## Glucoheptose

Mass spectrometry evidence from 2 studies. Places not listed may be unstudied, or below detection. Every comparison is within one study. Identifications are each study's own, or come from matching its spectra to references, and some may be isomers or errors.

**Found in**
edible part (Capsicum annuum): 1 study
edible part (Daucus carota): 1 study
edible part (Fragaria x ananassa): 1 study
urine (Homo sapiens): 1 study
edible part (Lactuca sativa): 1 study
edible part (Malus domestica): 1 study
edible part (Ocimum basilicum): 1 study
edible part (Olea europaea): 1 study
edible part (Prunus persica): 1 study
edible part (Pyrus communis): 1 study
edible part (Solanum lycopersicum): 1 study
edible part (Solanum tuberosum): 1 study
edible part (Spinacia oleracea): 1 study